Cecal contents metabolites of mice mono-colonized with Bacteroides thetaiotaomicron

Germ-free male Swiss Webster mice were colonized with a single human gut commensal, Bacteroides thetaiotaomicron VPI 5482, and kept on standard chow for four weeks before cecal contents were collected. B. thetaiotaomicron is a saccharolytic anaerobe known for degrading dietary and host glycans. Extracts were run by reversed-phase LC-MS in negative mode and matched to a library of authentic standards.

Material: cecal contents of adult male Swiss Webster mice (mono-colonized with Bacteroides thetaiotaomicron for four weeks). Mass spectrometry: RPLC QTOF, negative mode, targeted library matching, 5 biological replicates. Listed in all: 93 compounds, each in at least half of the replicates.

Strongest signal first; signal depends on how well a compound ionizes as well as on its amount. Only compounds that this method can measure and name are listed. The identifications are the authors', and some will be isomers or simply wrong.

Linoleic acid; Palmitic acid; Pentadecanoic acid; Gluconic acid; Leucine or Norleucine; Taurocholic acid; Methyl beta-galactoside; Citric acid or Isocitric acid; Glutamic acid; Galactitol or Mannitol; N-Acetylmethionine; CAR 12:0; N-Acetylneuraminic acid; Hexose; Tryptophan; Proline; Phenylalanine; Arabinose; Norvaline; Gulonic acid gamma-lactone; Malic acid; 4-Pyridoxic acid; Galactaric acid or Saccharic acid; Aspartic acid; Retinoic acid; Inosine; Creatinine; Tauroursodeoxycholic acid; 4-Aminobutyric acid.
Methionine; Taurochenodeoxycholic acid; Arabitol or Xylitol; Lactic acid; Glutamine; Quinic acid; Ascorbic acid or Glucuronolactone; Taurine; 1,6-Anhydroglucose; Glucuronic acid; 4-Hydroxyproline or 5-Aminolevulinic acid; Serine; Glyceric acid; Allantoin; Isethionic acid; Malonic acid; N-Formylmethionine; Arginine; Aconitic acid; Indolelactic acid; Allothreonine or Homoserine; Histidine; 6-Hydroxynicotinic acid; N-Acetylalanine; Hydroxyglutaric acid or Citramalic acid; 3-Ureidopropionic acid or Asparagine or Glycyl-glycine; Guanosine; N-Acetylphenylalanine; 4-Ethyloctanoic acid.
2,4-Dihydroxybutanoic acid; Pyroglutamic acid; N-Acetyltryptophan; Aspartyl-phenylalanine; Ferulic acid; Pantothenic acid; Xanthine; Aminomalonic acid; Homovanillic acid sulfate; Maleamic acid; Androsterone; Suberic acid; N-Acetylglucosamine; Hydroxyphenyllactic acid; 3-Sulfinoalanine; Levulinic acid; 8-Hydroxyquinoline or Indole-3-carboxaldehyde; 2-Oxoadipic acid; N-Acetylglutamine; 2-Hydroxybutyric acid or 3-Hydroxybutyric acid or 3-Hydroxyisobutyric acid; Thymine; Shikimic acid; Adenine; 5-Hydroxymethyl-2-furancarboxylic acid; 2-Oxoglutaric acid; Thymidine; Uric acid; Cystathionine; Uridine.
5-Sulfosalicylic acid; Phthalic acid; N-Acetylaspartic acid; 2,6-Dihydroxybenzoic acid; Hippuric acid; 4-Methylvaleric acid.

Long-chain fatty acids are the most intense compounds, followed by sugars and sugar acids such as gluconic acid, and taurine-conjugated bile acids are also detected. N-acetylneuraminic acid, a sialic acid from host mucus glycans, is detected.